COPS3 (COP9 signalosome subunit 3) in Chlorocebus sabaeus [A0A0D9R7Y5]

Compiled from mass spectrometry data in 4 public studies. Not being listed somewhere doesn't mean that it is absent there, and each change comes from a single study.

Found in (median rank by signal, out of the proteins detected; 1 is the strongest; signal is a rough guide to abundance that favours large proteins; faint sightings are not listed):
* Vero E6 cells: no. 1500 of 5100 (2 studies, 1200 to 1800)
* Vero E6 cells (Chlorocebus sabaeus with Severe acute respiratory syndrome coronavirus 2): no. 1500 of 4400 (3 studies, 1300 to 1700)
* COS-7 cells: no. 3200 of 7900 (1 study)